**Urinary proteins in mice lacking proximal tubule megalin versus littermate controls [1-208 of 417]**

Twenty-four-hour urine was collected from mice with a mosaic, proximal tubule-specific deletion of megalin (Lrp2) and from Cre-negative littermates, before any cardiac arrest. Megalin is the main endocytic receptor that retrieves filtered low-molecular-weight proteins from the tubular fluid. Losing it therefore lets proteins that pass the glomerular filter escape into the urine.

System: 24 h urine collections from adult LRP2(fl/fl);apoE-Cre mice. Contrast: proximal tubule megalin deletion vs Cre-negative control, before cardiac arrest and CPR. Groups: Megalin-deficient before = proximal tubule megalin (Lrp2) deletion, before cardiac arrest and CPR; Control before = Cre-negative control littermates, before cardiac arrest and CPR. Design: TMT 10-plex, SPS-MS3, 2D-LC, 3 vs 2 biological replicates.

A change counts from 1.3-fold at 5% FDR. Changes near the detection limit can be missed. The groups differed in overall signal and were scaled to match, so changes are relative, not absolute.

Of 1938 proteins compared, 311 were higher and 106 lower in “Megalin-deficient before” than in “Control before”.

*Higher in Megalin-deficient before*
* Spon1; 190-fold
* Col11a1; 160-fold
* Ccl9; 81-fold
* Reg3b; 69-fold
* Igfbp4; 68-fold
* Lect2; 67-fold
* Thbs4; 54-fold
* Igfbp2; 50-fold
* Reg1; 50-fold
* Reg3a; 50-fold
* Cela1; 49-fold
* Ang; 45-fold
* Ccl8; 45-fold
* Wdcp; 41-fold
* Serpinf1; 39-fold
* Crip1; 37-fold
* Reg3g; 36-fold
* Postn; 36-fold
* Nbl1; 36-fold
* Gkn1; 35-fold
* F7; 34-fold
* Angptl3; 32-fold
* Prap1; 31-fold
* Qpct; 31-fold
* Itih1; 31-fold
* Gc; 31-fold
* Masp2; 29-fold
* Rbp4; 29-fold
* Rhou; 29-fold
* Adamdec1; 28-fold
* Sftpb; 28-fold
* C4bpa; 28-fold
* Agt; 27-fold
* Hamp; 27-fold
* Apof; 27-fold
* Rnase4; 25-fold
* Cst3; 23-fold
* Agrn; 22-fold
* Rarres2; 22-fold
* Gkn2; 22-fold
* Loxl1; 21-fold
* Adipoq; 20-fold
* Clec6a; 20-fold
* Colec12; 19-fold
* Cyrib; 19-fold
* Col5a1; 18-fold
* Coch; 18-fold
* Sparc; 18-fold
* Lfng; 17-fold
* Col1a2; 17-fold
* Ogn; 17-fold
* Cfb; 17-fold
* Oaf; 16-fold
* Gsn; 16-fold
* Chga; 16-fold
* Ctrb1; 16-fold
* Fcn1; 16-fold
* Apoh; 16-fold
* Tsku; 16-fold
* Cdh4; 16-fold
* Apoe; 16-fold
* Igfbp5; 15-fold
* Col18a1; 15-fold
* St8sia1; 15-fold
* Ctla2a; 15-fold
* Spp2; 15-fold
* Mstn; 15-fold
* Rnase1; 15-fold
* Col9a1; 15-fold
* Guca2a; 14-fold
* F10; 14-fold
* Lum; 14-fold
* Cpb2; 14-fold
* Thy1; 14-fold
* Apoc1; 14-fold
* Igfbp3; 14-fold
* Inhbe; 14-fold
* Pf4; 14-fold
* Proc; 14-fold
* Folr2; 13-fold
* Msln; 13-fold
* P01636 Ig kappa chain V-V region MOPC 149; 13-fold
* Apoa4; 13-fold
* Tfpi; 13-fold
* Igfbp6; 13-fold
* Col11a2; 13-fold
* C4b; 13-fold
* Cd5l; 13-fold
* Metrnl; 12-fold
* Lpl; 12-fold
* Pinlyp; 12-fold
* Ccn3; 12-fold
* Ghr; 12-fold
* C8g; 12-fold
* Clec3b; 12-fold
* Scgb1a1; 12-fold
* Serpind1; 12-fold
* Serpina1f; 12-fold
* Lyz2; 12-fold
* Otor; 11-fold

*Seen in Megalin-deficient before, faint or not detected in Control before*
* Fbln2; 3/3 replicates
* Nrn1; 3/3 replicates
* Chgb; 3/3 replicates
* Mmrn2; 3/3 replicates
* Mfap5; 3/3 replicates
* Tlr4; 3/3 replicates
* Cnn2; 3/3 replicates
* Plekhg2; 3/3 replicates

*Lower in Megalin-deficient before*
* Lrp2; 9.1-fold
* Upk2; 9-fold
* Glycam1; 8.2-fold
* Hamp2; 7.9-fold
* Amn; 7.5-fold
* Actbl2; 7.5-fold
* Septin14; 6-fold
* Copb1; 5.5-fold
* Cyp4x1; 5.4-fold
* Mapre1; 5.2-fold
* Abcd3; 4.8-fold
* Sez6l2; 4.8-fold
* Klk1; 4.8-fold
* Atp5pb; 4.7-fold
* Cfd; 4.7-fold
* Pccb; 4.7-fold
* Fxyd2; 4.6-fold
* Atp5mg; 4.6-fold
* Gchfr; 4.6-fold
* Pacc1; 4.6-fold
* Pwwp3a; 4.5-fold
* Scg5; 4.4-fold
* Dbt; 4.4-fold
* Podxl; 4.3-fold
* Rap1b; 4.3-fold
* Cd48; 4.2-fold
* Cd300ld3; 4.2-fold
* Il10ra; 4.1-fold
* Corin; 4.1-fold
* Cubn; 4.1-fold
* Rpl9; 4-fold
* Siae; 4-fold
* Cd44; 4-fold
* Umod; 3.9-fold
* Plekhb2; 3.9-fold
* Aifm1; 3.8-fold
* Wfdc15b; 3.8-fold
* Madcam1; 3.6-fold
* Psca; 3.6-fold
* Ganab; 3.6-fold
* Nptn; 3.6-fold
* Mup5; 3.5-fold
* Pglyrp2; 3.5-fold
* Aldh6a1; 3.5-fold
* Cep57l1; 3.4-fold
* Dsp; 3.4-fold
* Nectin2; 3.4-fold
* Scn4b; 3.4-fold
* Ephb2; 3.3-fold
* Anxa2; 3.3-fold
* Ca15; 3.3-fold
* Abca13; 3.3-fold
* Chmp2a; 3.3-fold
* Mfge8; 3.3-fold
* Cox7c; 3.3-fold
* Cd47; 3.2-fold
* Plau; 3.2-fold
* Cyp2c70; 3.2-fold
* Cdh1; 3.2-fold
* Frmd3; 3.2-fold
* Ldhd; 3.2-fold
* Ak3; 3.1-fold
* Cadm4; 3.1-fold
* Spata1; 3.1-fold
* Axl; 3.1-fold
* Aga; 3.1-fold
* Dmgdh; 3.1-fold
* Plxdc2; 3-fold
* Sorl1; 3-fold
* Pcdh12; 3-fold
* Il1r1; 2.9-fold
* Ctsc; 2.9-fold
* Mme; 2.8-fold
* Mcam; 2.8-fold
* Lrig1; 2.8-fold
* Fubp1; 2.8-fold
* Ccdc73; 2.7-fold
* Vstm2a; 2.7-fold
* Blmh; 2.7-fold
* Cyb5b; 2.7-fold
* Atp6v1d; 2.7-fold
* Gas6; 2.7-fold
* Bst1; 2.6-fold
* Etfa; 2.6-fold
* Hspe1; 2.6-fold
* Cth; 2.6-fold
* Rps9; 2.6-fold
* Uqcrc2; 2.6-fold
* Atp5f1b; 2.6-fold
* Eci2; 2.6-fold
* Glg1; 2.6-fold
* Yipf3; 2.6-fold
* Oplah; 2.6-fold
* Pla1a; 2.5-fold
* Pla2g7; 2.5-fold
* Thbd; 2.5-fold
* Atp5pd; 2.5-fold
* Sfrp1; 2.5-fold
* Ggct; 2.4-fold
* Vmo1; 2.4-fold

Many of the increased proteins are small filtered proteins that megalin normally reclaims, such as retinol-binding protein 4, vitamin D-binding protein, IGF-binding proteins 2 and 4, Reg3 lectins and chemokines, a classic low-molecular-weight proteinuria pattern. Megalin itself and amnionless, the partner of the co-receptor cubilin, are lower, consistent with loss of the receptor complex from the brush border. The deletion is mosaic and the mice include both males and ovariectomized females, so some variation between animals is expected.